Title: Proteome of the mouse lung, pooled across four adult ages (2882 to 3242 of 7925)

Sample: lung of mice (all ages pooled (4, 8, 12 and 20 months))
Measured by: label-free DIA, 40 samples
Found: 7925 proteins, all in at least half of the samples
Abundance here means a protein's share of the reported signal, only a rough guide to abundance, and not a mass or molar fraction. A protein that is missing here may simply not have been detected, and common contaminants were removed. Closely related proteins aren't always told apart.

rank	gene_name	accession	description	share (ppm)	found_in
2882	Rpe	Q8VEE0	Ribulose-phosphate 3-epimerase	27	40/40
2883	Pacsin3	Q99JB8	Protein kinase C and casein kinase II substrate protein 3	27	40/40
2884	Il1rap	Q61730	Interleukin-1 receptor accessory protein	27	40/40
2885	Srrm1	Q52KI8	Serine/arginine repetitive matrix protein 1	27	40/40
2886	Aldh16a1	Q571I9	Aldehyde dehydrogenase family 16 member A1	27	40/40
2887	Gsk3a	Q2NL51	Glycogen synthase kinase-3 alpha	27	40/40
2888	Rmdn2	Q8BSE0	Regulator of microtubule dynamics protein 2	27	40/40
2889	Gulp1	Q8K2A1	PTB domain-containing engulfment adapter protein 1	27	40/40
2890	Rsph4a	Q8BYM7	Radial spoke head protein 4 homolog A	27	40/40
2891	Enpp4	Q8BTJ4	Bis(5'-adenosyl)-triphosphatase enpp4	27	40/40
2892	Nrm	Q8VC65	Nurim	27	40/40
2893	Rbm25	B2RY56	RNA-binding protein 25	27	40/40
2894	Chp1	P61022	Calcineurin B homologous protein 1	27	40/40
2895	Fxr2	Q9WVR4	RNA-binding protein FXR2	27	40/40
2896	Rsph9	Q9D9V4	Radial spoke head protein 9 homolog	27	40/40
2897	Agpat1	O35083	1-acyl-sn-glycerol-3-phosphate acyltransferase alpha	27	40/40
2898	Plcg1	Q62077	1-phosphatidylinositol 4,5-bisphosphate phosphodiesterase gamma-1	27	40/40
2899	Synj2bp	Q9D6K5	Synaptojanin-2-binding protein	27	40/40
2900	Abcf2	Q99LE6	ATP-binding cassette sub-family F member 2	27	40/40
2901	Smim20	D3Z7Q2	Small integral membrane protein 20	27	40/40
2902	Ank3	G5E8K5	Ankyrin-3	27	40/40
2903	Ncf2	O70145	Neutrophil cytosol factor 2	27	40/40
2904	Reck	Q9Z0J1	Reversion-inducing cysteine-rich protein with Kazal motifs	27	40/40
2905	Gvin1	Q80SU7	Interferon-induced very large GTPase 1	27	40/40
2906	Cars1	Q9ER72	Cysteine--tRNA ligase, cytoplasmic	27	40/40
2907	Lbh	Q9CX60	Protein LBH	27	40/40
2908	Lrch1	P62046	Leucine-rich repeat and calponin homology domain-containing protein 1	27	40/40
2909	Npr1	P18293	Atrial natriuretic peptide receptor 1	27	40/40
2910	Srp68	Q8BMA6	Signal recognition particle subunit SRP68	27	40/40
2911	Echdc2	Q3TLP5	Enoyl-CoA hydratase domain-containing protein 2, mitochondrial	27	40/40
2912	Pcolce	Q61398	Procollagen C-endopeptidase enhancer 1	27	40/40
2913	Tspan18	Q80WR1	Tetraspanin-18	27	38/40
2914	Agpat2	Q8K3K7	1-acyl-sn-glycerol-3-phosphate acyltransferase beta	27	40/40
2915	Plin4	O88492	Perilipin-4	27	40/40
2916	Atad1	Q9D5T0	Outer mitochondrial transmembrane helix translocase	27	40/40
2917	Pkp2	Q9CQ73	Plakophilin-2	27	40/40
2918	Hbq1b	Q3U0A6	Globin d1	27	36/40
2919	Septin6	Q9R1T4	Septin-6	27	40/40
2920	F12	Q80YC5	Coagulation factor XII	26	40/40
2921	Tgtp2/Tgtp1	Q3T9E4	T-cell-specific guanine nucleotide triphosphate-binding protein 2	26	40/40
2922	Grk2	Q99MK8	Beta-adrenergic receptor kinase 1	26	40/40
2923	Nfs1	Q9Z1J3	Cysteine desulfurase	26	40/40
2924	Slc25a51	Q5HZI9	Mitochondrial nicotinamide adenine dinucleotide transporter SLC25A51	26	40/40
2925	Sephs2	P97364	Selenide, water dikinase 2	26	40/40
2926	Commd8	Q9CZG3	COMM domain-containing protein 8	26	40/40
2927	Armc8	Q9DBR3	Armadillo repeat-containing protein 8	26	40/40
2928	Mthfd1l	Q3V3R1	Monofunctional C1-tetrahydrofolate synthase, mitochondrial	26	40/40
2929	Pkd2	O35245	Polycystin-2	26	40/40
2930	Skt	A2AQ25	Sickle tail protein	26	40/40
2931	Cttnbp2nl	Q99LJ0	CTTNBP2 N-terminal-like protein	26	40/40
2932	Ppp6r3	Q922D4	Serine/threonine-protein phosphatase 6 regulatory subunit 3	26	40/40
2933	Snta1	Q61234	Alpha-1-syntrophin	26	40/40
2934	Lamtor4	Q8CF66	Ragulator complex protein LAMTOR4	26	40/40
2935	Srp72	F8VQC1	Signal recognition particle subunit SRP72	26	40/40
2936	Rab3d	P35276	Ras-related protein Rab-3D	26	40/40
2937	Cirbp	P60824	Cold-inducible RNA-binding protein	26	40/40
2938	Limd1	Q9QXD8	LIM domain-containing protein 1	26	40/40
2939	Dennd3	A2RT67	DENN domain-containing protein 3	26	40/40
2940	Csrp2	P97314	Cysteine and glycine-rich protein 2	26	40/40
2941	Uba6	Q8C7R4	Ubiquitin-like modifier-activating enzyme 6	26	40/40
2942	Psip1	Q99JF8	PC4 and SFRS1-interacting protein	26	40/40
2943	Baz1b	Q9Z277	Tyrosine-protein kinase BAZ1B	26	40/40
2944	Pld4	Q8BG07	5'-3' exonuclease PLD4	26	40/40
2945	Atp11a	P98197	Phospholipid-transporting ATPase IH	26	40/40
2946	Ppp4r1	Q8K2V1	Serine/threonine-protein phosphatase 4 regulatory subunit 1	26	40/40
2947	Pctp	P53808	Phosphatidylcholine transfer protein	26	40/40
2948	Diablo	Q9JIQ3	Diablo IAP-binding mitochondrial protein	26	40/40
2949	Arl2	Q9D0J4	ADP-ribosylation factor-like protein 2	26	40/40
2950	Bmpr2	O35607	Bone morphogenetic protein receptor type-2	26	40/40
2951	Smap1	Q91VZ6	Stromal membrane-associated protein 1	26	40/40
2952	Abcg2	Q7TMS5	Broad substrate specificity ATP-binding cassette transporter ABCG2	26	40/40
2953	Aldoc	P05063	Fructose-bisphosphate aldolase C	26	40/40
2954	Dcun1d1	Q9QZ73	DCN1-like protein 1	26	40/40
2955	Cul1	Q9WTX6	Cullin-1	26	40/40
2956	Sh3glb2	Q8R3V5	Endophilin-B2	26	40/40
2957	Oxsm	Q9D404	3-oxoacyl-[acyl-carrier-protein] synthase, mitochondrial	26	40/40
2958	Dnajc11	Q5U458	DnaJ homolog subfamily C member 11	26	40/40
2959	Vsnl1	P62761	Visinin-like protein 1	26	40/40
2960	Hdgfl2	Q3UMU9	Hepatoma-derived growth factor-related protein 2	26	40/40
2961	Hs2st1	Q8R3H7	Heparan sulfate 2-O-sulfotransferase 1	26	40/40
2962	Tmem119	Q8R138	Transmembrane protein 119	26	40/40
2963	Atp6v1f	Q9D1K2	V-type proton ATPase subunit F	26	40/40
2964	Ncbp1	Q3UYV9	Nuclear cap-binding protein subunit 1	26	40/40
2965	Nubp1	Q9R060	Cytosolic Fe-S cluster assembly factor NUBP1	26	40/40
2966	Nr3c1	P06537	Glucocorticoid receptor	26	40/40
2967	Prpf31	Q8CCF0	U4/U6 small nuclear ribonucleoprotein Prp31	26	40/40
2968	Exoc4	O35382	Exocyst complex component 4	26	40/40
2969	Tbc1d10b	Q8BHL3	TBC1 domain family member 10B	26	40/40
2970	Cog2	Q921L5	Conserved oligomeric Golgi complex subunit 2	26	40/40
2971	Sgsh	Q9EQ08	Heparan N-sulfatase	26	40/40
2972	Pds5b	Q4VA53	Sister chromatid cohesion protein PDS5 homolog B	26	40/40
2973	Ddx23	D3Z0M9	RNA helicase	26	40/40
2974	Igkv4-57	A0A0A6YYE7	Immunoglobulin kappa variable 4-57	26	40/40
2975	Coq9	Q8K1Z0	Ubiquinone biosynthesis protein COQ9, mitochondrial	26	40/40
2976	Ptp4a2	O70274	Protein tyrosine phosphatase type IVA 2	26	40/40
2977	Ppp3r1	Q63810	Calcineurin subunit B type 1	25	40/40
2978	Pithd1	Q8BWR2	PITH domain-containing protein 1	25	40/40
2979	Syap1	Q9D5V6	Synapse-associated protein 1	25	40/40
2980	Parp3	Q3ULW8	Protein mono-ADP-ribosyltransferase PARP3	25	40/40
2981	Nup98	Q6PFD9	Nuclear pore complex protein Nup98-Nup96	25	40/40
2982	Trim3	Q9R1R2	Tripartite motif-containing protein 3	25	40/40
2983	Fen1	P39749	Flap endonuclease 1	25	40/40
2984	Ano1	Q8BHY3	Anoctamin-1	25	40/40
2985	Skic3	F8VPK0	Superkiller complex protein 3	25	40/40
2986	Ggps1	Q9WTN0	Geranylgeranyl pyrophosphate synthase	25	40/40
2987	Ifi204	P0DOV2	Interferon-activable protein 204	25	40/40
2988	Slc25a13	Q9QXX4	Electrogenic aspartate/glutamate antiporter SLC25A13, mitochondrial	25	40/40
2989	Sdf2l1	Q9ESP1	Stromal cell-derived factor 2-like protein 1	25	40/40
2990	Alkbh5	Q3TSG4	RNA demethylase ALKBH5	25	40/40
2991	Dtd2	Q8BHA3	D-aminoacyl-tRNA deacylase 2	25	40/40
2992	Slc16a11	Q5NC32	Monocarboxylate transporter 11	25	40/40
2993	Pip4k2b	Q80XI4	Phosphatidylinositol 5-phosphate 4-kinase type-2 beta	25	40/40
2994	Ptpn23	Q6PB44	Tyrosine-protein phosphatase non-receptor type 23	25	40/40
2995	Glmp	Q9JHJ3	Glycosylated lysosomal membrane protein	25	40/40
2996	Gabarapl1	Q8R3R8	Gamma-aminobutyric acid receptor-associated protein-like 1	25	38/40
2997	Selenot	P62342	Thioredoxin reductase-like selenoprotein T	25	40/40
2998	Mrpl9	Q99N94	Large ribosomal subunit protein bL9m	25	40/40
2999	Coasy	Q9DBL7	Bifunctional coenzyme A synthase	25	40/40
3000	Sart3	Q9JLI8	Spliceosome associated factor 3, U4/U6 recycling protein	25	40/40
3001	Fscn1	Q61553	Fascin	25	40/40
3002	Raph1	F2Z3U3	Ras association (RalGDS/AF-6) and pleckstrin homology domains 1	25	40/40
3003	Vwa8	Q8CC88	von Willebrand factor A domain-containing protein 8	25	40/40
3004	Cask	O70589	Peripheral plasma membrane protein CASK	25	40/40
3005	Rexo2	Q9D8S4	Oligoribonuclease, mitochondrial	25	40/40
3006	Hs1bp3	Q3TC93	HCLS1-binding protein 3	25	40/40
3007	Pacs1	Q8K212	Phosphofurin acidic cluster sorting protein 1	25	40/40
3008	Rab23	P35288	Ras-related protein Rab-23	25	40/40
3009	Drg1	P32233	Developmentally-regulated GTP-binding protein 1	25	40/40
3010	Nck2	O55033	Cytoplasmic protein NCK2	25	40/40
3011	Nsdhl	Q9R1J0	Sterol-4-alpha-carboxylate 3-dehydrogenase, decarboxylating	25	40/40
3012	Tp53bp2	Q8CG79	Apoptosis-stimulating of p53 protein 2	25	40/40
3013	Wls	Q6DID7	Protein wntless homolog	25	40/40
3014	Eva1b	Q8K2Y3	Protein eva-1 homolog B	25	40/40
3015	Igkv1-135	A0A0B4J1H7	Immunoglobulin kappa variable 1-135	25	40/40
3016	Actbl2	Q8BFZ3	Beta-actin-like protein 2	25	40/40
3017	Efl1	Q8C0D5	Elongation factor-like GTPase 1	25	40/40
3018	Slfn5	Q8CBA2	Schlafen family member 5	25	40/40
3019	Lemd2	Q6DVA0	LEM domain-containing protein 2	25	40/40
3020	Usp39	Q3TIX9	Ubiquitin carboxyl-terminal hydrolase 39	25	40/40
3021	Casp7	P97864	Caspase-7	25	40/40
3022	Vps45	P97390	Vacuolar protein sorting-associated protein 45	25	40/40
3023	Col1a2	Q01149	Collagen alpha-2(I) chain	25	40/40
3024	Tor1b	Q9ER41	Torsin-1B	25	40/40
3025	Ric8a	Q3TIR3	Chaperone Ric-8A	25	40/40
3026	Wwp1	Q8BZZ3	NEDD4-like E3 ubiquitin-protein ligase WWP1	25	40/40
3027	Wdr77	Q99J09	Methylosome protein WDR77	25	40/40
3028	Arfgap3	Q9D8S3	ADP-ribosylation factor GTPase-activating protein 3	25	40/40
3029	Daam1	Q8BPM0	Disheveled-associated activator of morphogenesis 1	25	40/40
3030	Stk10	O55098	Serine/threonine-protein kinase 10	25	40/40
3031	Pdpn	Q62011	Podoplanin	25	28/40
3032	Pbdc1	Q9D0B6	Protein PBDC1	25	40/40
3033	Sdcbp	O08992	Syntenin-1	25	40/40
3034	Galm	Q8K157	Galactose mutarotase	25	40/40
3035	Polr2c	P97760	DNA-directed RNA polymerase II subunit RPB3	25	40/40
3036	Mcrip1	Q3UGS4	Mapk-regulated corepressor-interacting protein 1	25	40/40
3037	Spcs1	Q9D958	Signal peptidase complex subunit 1	25	40/40
3038	Eif5b	Q05D44	Eukaryotic translation initiation factor 5B	25	40/40
3039	Rnf213	E9Q555	E3 ubiquitin-protein ligase RNF213	25	40/40
3040	Cnot1	Q6ZQ08	CCR4-NOT transcription complex subunit 1	25	40/40
3041	Jakmip1	Q8BVL9	Janus kinase and microtubule-interacting protein 1	25	38/40
3042	Prpsap2	Q8R574	Phosphoribosyl pyrophosphate synthase-associated protein 2	25	40/40
3043	Evl	P70429	Ena/VASP-like protein	25	40/40
3044	Atad3a	Q925I1	ATPase family AAA domain-containing protein 3A	25	40/40
3045	Tmpo	Q61033	Lamina-associated polypeptide 2, isoforms alpha/zeta	25	40/40
3046	Myo5b	P21271	Unconventional myosin-Vb	25	40/40
3047	Polr2a	P08775	DNA-directed RNA polymerase II subunit RPB1	25	40/40
3048	Arl15	Q8BGR6	ADP-ribosylation factor-like protein 15	25	40/40
3049	Dnajb2	Q9QYI5	DnaJ homolog subfamily B member 2	25	40/40
3050	Serpine2	Q07235	Glia-derived nexin	24	40/40
3051	Rmdn3	Q3UJU9	Regulator of microtubule dynamics protein 3	24	40/40
3052	Synpo2	Q91YE8	Synaptopodin-2	24	40/40
3053	Tradd	Q3U0V2	Tumor necrosis factor receptor type 1-associated DEATH domain protein	24	40/40
3054	Epn1	Q80VP1	Epsin-1	24	40/40
3055	Arhgef6	Q8K4I3	Rho guanine nucleotide exchange factor 6	24	40/40
3056	Ntn4	Q9JI33	Netrin-4	24	40/40
3057	Ncln	Q8VCM8	BOS complex subunit NCLN	24	40/40
3058	Pld3	O35405	5'-3' exonuclease PLD3	24	40/40
3059	Chmp7	Q8R1T1	Charged multivesicular body protein 7	24	40/40
3060	Shroom3	Q9QXN0	Protein Shroom3	24	40/40
3061	Ncf1	Q09014	Neutrophil cytosol factor 1	24	40/40
3062	Ociad1	Q9CRD0	OCIA domain-containing protein 1	24	40/40
3063	Cpsf7	Q8BTV2	Cleavage and polyadenylation specificity factor subunit 7	24	40/40
3064	Rab32	Q9CZE3	Ras-related protein Rab-32	24	40/40
3065	Snx27	Q3UHD6	Sorting nexin-27	24	40/40
3066	Ankrd44	B2RXR6	Serine/threonine-protein phosphatase 6 regulatory ankyrin repeat subunit B	24	40/40
3067	Gp1ba	O35930	Platelet glycoprotein Ib alpha chain	24	40/40
3068	Tes	P47226	Testin	24	40/40
3069	Tax1bp3	Q9DBG9	Tax1-binding protein 3	24	40/40
3070	Plcb1	Q9Z1B3	1-phosphatidylinositol 4,5-bisphosphate phosphodiesterase beta-1	24	40/40
3071	Rnf181	Q9CY62	E3 ubiquitin-protein ligase RNF181	24	40/40
3072	Ptpre	P49446	Receptor-type tyrosine-protein phosphatase epsilon	24	40/40
3073	Nol7	Q9D7Z3	U3 small nucleolar RNA-associated protein NOL7	24	40/40
3074	Igkv12-44	A0A140T8M2	Immunoglobulin kappa variable 12-44	24	40/40
3075	Tspan13	Q9D8C2	Tetraspanin-13	24	40/40
3076	Gnpda2	Q9CRC9	Glucosamine-6-phosphate deaminase 2	24	40/40
3077	Necap1	Q9CR95	Adaptin ear-binding coat-associated protein 1	24	40/40
3078	Asrgl1	Q8C0M9	Isoaspartyl peptidase/L-asparaginase	24	40/40
3079	Sptlc2	P97363	Serine palmitoyltransferase 2	24	40/40
3080	Osbpl9	A2A8Z1	Oxysterol-binding protein-related protein 9	24	40/40
3081	Stard8	Q8K031	StAR-related lipid transfer protein 8	24	40/40
3082	Csnk1d	Q9DC28	Casein kinase I isoform delta	24	40/40
3083	Usp47	Q8BY87	Ubiquitin carboxyl-terminal hydrolase 47	24	40/40
3084	Stard13	Q923Q2	StAR-related lipid transfer protein 13	24	40/40
3085	Bdh1	Q80XN0	D-beta-hydroxybutyrate dehydrogenase, mitochondrial	24	40/40
3086	Bhmt	O35490	Betaine--homocysteine S-methyltransferase 1	24	35/40
3087	Gnl1	P36916	Guanine nucleotide-binding protein-like 1	24	40/40
3088	Prrc2a	Q7TSC1	Protein PRRC2A	24	40/40
3089	Dock8	Q8C147	Dedicator of cytokinesis protein 8	24	40/40
3090	Aplp2	Q06335	Amyloid beta precursor like protein 2	24	40/40
3091	Olfml3	Q8BK62	Olfactomedin-like protein 3	24	40/40
3092	Stx8	O88983	Syntaxin-8	24	40/40
3093	Tprkb	Q8QZZ7	EKC/KEOPS complex subunit Tprkb	24	40/40
3094	Pcyt2	Q922E4	Ethanolamine-phosphate cytidylyltransferase	24	40/40
3095	Art3	Q8R2G4	Ecto-ADP-ribosyltransferase 3	24	40/40
3096	Litaf	Q9JLJ0	Lipopolysaccharide-induced tumor necrosis factor-alpha factor homolog	24	40/40
3097	Exosc8	Q9D753	Exosome complex component RRP43	24	40/40
3098	Sh3bgrl2	Q8BG73	SH3 domain-binding glutamic acid-rich-like protein 2	24	39/40
3099	Ugt1a7	Q6ZQM8	UDP-glucuronosyltransferase 1A7	24	40/40
3100	Prkag1	O54950	5'-AMP-activated protein kinase subunit gamma-1	24	40/40
3101	Baiap2	Q8BKX1	BAR/IMD domain-containing adapter protein 2	24	40/40
3102	Kyat1	Q8BTY1	Kynurenine--oxoglutarate transaminase 1	24	40/40
3103	S100a1	P56565	Protein S100-A1	24	40/40
3104	Exoc2	Q9D4H1	Exocyst complex component 2	24	40/40
3105	Fmnl1	Q9JL26	Formin-like protein 1	24	40/40
3106	Thyn1	Q91YJ3	Thymocyte nuclear protein 1	24	40/40
3107	Mcee	Q9D1I5	Methylmalonyl-CoA epimerase, mitochondrial	23	40/40
3108	Exoc3	Q6KAR6	Exocyst complex component 3	23	40/40
3109	Atp6v1c1	Q9Z1G3	V-type proton ATPase subunit C 1	23	40/40
3110	Chmp6	P0C0A3	Charged multivesicular body protein 6	23	40/40
3111	Serpina1c	Q00896	Alpha-1-antitrypsin 1-3	23	34/40
3112	Irf3	P70671	Interferon regulatory factor 3	23	40/40
3113	Ralbp1	Q62172	RalA-binding protein 1	23	40/40
3114	Apoc1	P34928	Apolipoprotein C-I	23	38/40
3115	Coq7	P97478	NADPH-dependent 3-demethoxyubiquinone 3-hydroxylase, mitochondrial	23	40/40
3116	Phldb1	Q6PDH0	Pleckstrin homology-like domain family B member 1	23	40/40
3117	Eif4g3	Q80XI3	Eukaryotic translation initiation factor 4 gamma 3	23	40/40
3118	Gpx2	Q9JHC0	Glutathione peroxidase 2	23	40/40
3119	Mmp8	O70138	Neutrophil collagenase	23	40/40
3120	Lcmt1	A0A0U1RNF2	Leucine carboxyl methyltransferase 1	23	40/40
3121	Mbd2	Q9Z2E1	Methyl-CpG-binding domain protein 2	23	40/40
3122	Sdc1	P18828	Syndecan-1	23	39/40
3123	Igfbp6	P47880	Insulin-like growth factor-binding protein 6	23	40/40
3124	Bcl2l13	P59017	Bcl-2-like protein 13	23	40/40
3125	Pxk	Q8BX57	PX domain-containing protein kinase-like protein	23	40/40
3126	Crocc2	F6XLV1	Ciliary rootlet coiled-coil protein 2	23	40/40
3127	Sec24d	Q6NXL1	Sec24-related gene family, member D (S. cerevisiae)	23	40/40
3128	Plin1	Q8CGN5	Perilipin-1	23	40/40
3129	Gaa	P70699	Lysosomal alpha-glucosidase	23	40/40
3130	Smarca2	Q6DIC0	SWI/SNF-related matrix-associated actin-dependent regulator of chromatin subfamily A member 2	23	40/40
3131	Ctdsp1	P58466	Carboxy-terminal domain RNA polymerase II polypeptide A small phosphatase 1	23	40/40
3132	Ston1	Q8CDJ8	Stonin-1	23	40/40
3133	Cda	P56389	Cytidine deaminase	23	40/40
3134	Myoz2	Q9JJW5	Myozenin-2	23	40/40
3135	Romo1	P60603	Reactive oxygen species modulator 1	23	40/40
3136	Dtx3l	Q3UIR3	E3 ubiquitin-protein ligase DTX3L	23	40/40
3137	Clptm1	Q8VBZ3	Putative lipid scramblase CLPTM1	23	40/40
3138	Rab13	Q9DD03	Ras-related protein Rab-13	23	40/40
3139	Chka	O54804	Choline kinase alpha	23	40/40
3140	Arglu1	Q3UL36	Arginine and glutamate-rich protein 1	23	40/40
3141	Stk25	Q9Z2W1	Serine/threonine-protein kinase 25	23	40/40
3142	Herc4	Q6PAV2	Probable E3 ubiquitin-protein ligase HERC4	23	40/40
3143	Mtmr12	Q80TA6	Myotubularin-related protein 12	23	40/40
3144	Emc6	Q9CQW0	ER membrane protein complex subunit 6	23	38/40
3145	Rap2c	Q8BU31	Ras-related protein Rap-2c	23	40/40
3146	Nmral1	Q8K2T1	NmrA-like family domain-containing protein 1	23	40/40
3147	Nelfb	Q8C4Y3	Negative elongation factor B	23	40/40
3148	Aamdc	Q8R0P4	Mth938 domain-containing protein	23	40/40
3149	Naalad2	Q9CZR2	N-acetylated-alpha-linked acidic dipeptidase 2	23	40/40
3150	Ephx2	P34914	Bifunctional epoxide hydrolase 2	23	40/40
3151	Triobp	Q99KW3	TRIO and F-actin-binding protein	23	40/40
3152	Ca8	P28651	Carbonic anhydrase-related protein	23	40/40
3153	Stk38	Q91VJ4	Serine/threonine-protein kinase 38	23	40/40
3154	Stx11	Q9D3G5	Syntaxin-11	23	40/40
3155	Mtfr1l	Q9CWE0	Mitochondrial fission regulator 1-like	23	40/40
3156	Shc1	P98083	SHC-transforming protein 1	23	40/40
3157	Abi3bp	A0A338P6S8	ABI family member 3-binding protein	23	40/40
3158	Pitpnm2	Q6ZPQ6	Membrane-associated phosphatidylinositol transfer protein 2	23	40/40
3159	Ociad2	Q9D8W7	OCIA domain-containing protein 2	23	40/40
3160	S100a16	Q9D708	Protein S100-A16	23	40/40
3161	Ddx18	Q8K363	ATP-dependent RNA helicase DDX18	23	40/40
3162	Lsm14a	Q8K2F8	Protein LSM14 homolog A	23	40/40
3163	Sult1d1	Q3UZZ6	Sulfotransferase 1 family member D1	23	40/40
3164	Acp6	Q8BP40	Lysophosphatidic acid phosphatase type 6	23	40/40
3165	Lamc2	Q61092	Laminin subunit gamma-2	23	40/40
3166	Lyz1	P17897	Lysozyme C-1	23	40/40
3167	Sympk	Q80X82	Symplekin	23	40/40
3168	Dpy19l1	A6X919	Protein C-mannosyl-transferase DPY19L1	23	37/40
3169	Prmt5	Q8CIG8	Protein arginine N-methyltransferase 5	23	40/40
3170	Serpinf1	P97298	Pigment epithelium-derived factor	23	40/40
3171	Tmem65	Q4VAE3	Transmembrane protein 65	23	40/40
3172	Smchd1	Q6P5D8	Structural maintenance of chromosomes flexible hinge domain-containing protein 1	23	40/40
3173	Igkv9-124	A0A075B5K2	Immunoglobulin kappa chain variable 9-124	23	40/40
3174	Acss2	Q9QXG4	Acetyl-coenzyme A synthetase, cytoplasmic	23	40/40
3175	Mia3	Q8BI84	Transport and Golgi organization protein 1 homolog	23	40/40
3176	Trnt1	Q8K1J6	CCA tRNA nucleotidyltransferase 1, mitochondrial	23	40/40
3177	Ighv1-76	A0A0B4J1N0	Immunoglobulin heavy variable 1-76	23	40/40
3178	Coa7	Q921H9	Cytochrome c oxidase assembly factor 7	23	40/40
3179	Anks1a	P59672	Ankyrin repeat and SAM domain-containing protein 1A	23	40/40
3180	Zranb2	Q9R020	Zinc finger Ran-binding domain-containing protein 2	23	40/40
3181	Ighv1-81	A0A075B5Y4	Immunoglobulin heavy variable 1-81	23	40/40
3182	Edc4	Q3UJB9	Enhancer of mRNA-decapping protein 4	23	40/40
3183	Vps16	Q920Q4	Vacuolar protein sorting-associated protein 16 homolog	23	40/40
3184	Pfkfb2	P70265	6-phosphofructo-2-kinase/fructose-2,6-bisphosphatase 2	23	40/40
3185	Phldb2	Q8K1N2	Pleckstrin homology-like domain family B member 2	23	40/40
3186	Tsnax	Q9QZE7	Translin-associated protein X	23	40/40
3187	Map4k4	P97820	Mitogen-activated protein kinase kinase kinase kinase 4	23	40/40
3188	Agap1	Q8BXK8	Arf-GAP with GTPase, ANK repeat and PH domain-containing protein 1	23	40/40
3189	Iqsec1	Q8R0S2	IQ motif and SEC7 domain-containing protein 1	22	40/40
3190	Asns	Q61024	Asparagine synthetase [glutamine-hydrolyzing]	22	40/40
3191	Cmtr1	Q9DBC3	Cap-specific mRNA (nucleoside-2'-O-)-methyltransferase 1	22	40/40
3192	Eef1e1	Q9D1M4	Eukaryotic translation elongation factor 1 epsilon-1	22	40/40
3193	Rasa3	Q60790	Ras GTPase-activating protein 3	22	40/40
3194	Echdc3	Q9D7J9	Enoyl-CoA hydratase domain-containing protein 3, mitochondrial	22	40/40
3195	Sardh	Q99LB7	Sarcosine dehydrogenase, mitochondrial	22	40/40
3196	P2rx7	Q9Z1M0	P2X purinoceptor 7	22	40/40
3197	Pter	Q60866	N-acetyltaurine hydrolase	22	40/40
3198	Exosc6	Q8BTW3	Exosome complex component MTR3	22	40/40
3199	Tcirg1	Q9JHF5	V-type proton ATPase subunit a	22	40/40
3200	Rabgap1	A2AWA9	Rab GTPase-activating protein 1	22	40/40
3201	Arhgef17	Q80U35	Rho guanine nucleotide exchange factor 17	22	40/40
3202	Zfpl1	Q9DB43	Zinc finger protein-like 1	22	40/40
3203	Cmtm4	Q8CJ61	CKLF-like MARVEL transmembrane domain-containing protein 4	22	40/40
3204	Dtymk	P97930	Thymidylate kinase	22	40/40
3205	Mtrex	Q9CZU3	Exosome RNA helicase MTR4	22	40/40
3206	Pip4k2c	Q91XU3	Phosphatidylinositol 5-phosphate 4-kinase type-2 gamma	22	40/40
3207	Rab4b	Q91ZR1	Ras-related protein Rab-4B	22	40/40
3208	Grk6	O70293	G protein-coupled receptor kinase 6	22	40/40
3209	Tomm6	Q9CQN3	Mitochondrial import receptor subunit TOM6 homolog	22	40/40
3210	Trappc8	A0A286YCX6	Trafficking protein particle complex 8	22	40/40
3211	Supt5h	O55201	Transcription elongation factor SPT5	22	40/40
3212	Pak4	Q8BTW9	Serine/threonine-protein kinase PAK 4	22	40/40
3213	Sec16a	E9QAT4	Protein transport protein Sec16A	22	40/40
3214	Qrich1	Q3UA37	Transcriptional regulator QRICH1	22	40/40
3215	Cdk5rap3	Q99LM2	CDK5 regulatory subunit-associated protein 3	22	40/40
3216	Palmd	Q9JHU2	Palmdelphin	22	40/40
3217	Ap3d1	O54774	AP-3 complex subunit delta-1	22	40/40
3218	Akr1c13	Q8VC28	Aldo-keto reductase family 1 member C13	22	40/40
3219	Rp2	Q9EPK2	Protein XRP2	22	40/40
3220	Soat1	Q61263	Sterol O-acyltransferase 1	22	40/40
3221	Dpf2	Q61103	Zinc finger protein ubi-d4	22	40/40
3222	U2surp	Q6NV83	U2 snRNP-associated SURP motif-containing protein	22	40/40
3223	Mapkapk2	P49138	MAP kinase-activated protein kinase 2	22	40/40
3224	Dnajc10	Q9DC23	DnaJ homolog subfamily C member 10	22	40/40
3225	Slc35a4	A0A087WQH8	Probable UDP-sugar transporter protein SLC35A4	22	40/40
3226	Pdcl3	Q8BVF2	Phosducin-like protein 3	22	40/40
3227	Ccny	Q8BGU5	Cyclin-Y	22	40/40
3228	Cnot2	Q8C5L3	CCR4-NOT transcription complex subunit 2	22	40/40
3229	Frk	Q922K9	Tyrosine-protein kinase FRK	22	35/40
3230	Dcaf8	Q8N7N5	DDB1- and CUL4-associated factor 8	22	40/40
3231	Sms	P97355	Spermine synthase	22	40/40
3232	Acox3	Q9EPL9	Peroxisomal acyl-coenzyme A oxidase 3	22	40/40
3233	Rab3gap2	Q8BMG7	Rab3 GTPase-activating protein non-catalytic subunit	22	40/40
3234	Mia2	Q91ZV0	Melanoma inhibitory activity protein 2	22	40/40
3235	Tspan15	F7BWT7	Tetraspanin-15	22	40/40
3236	Ccdc6	D3YZP9	Coiled-coil domain-containing protein 6	22	40/40
3237	Mmp9	P41245	Matrix metalloproteinase-9	22	40/40
3238	Gfpt1	P47856	Glutamine--fructose-6-phosphate aminotransferase [isomerizing] 1	22	40/40
3239	Oxr1	Q4KMM3	Oxidation resistance protein 1	22	40/40
3240	Lrrc8c	Q8R502	Volume-regulated anion channel subunit LRRC8C	22	40/40
3241	Polr2i	P60898	DNA-directed RNA polymerase II subunit RPB9	22	40/40
3242	Ccdc141	E9Q8Q6	Coiled-coil domain-containing protein 141	22	40/40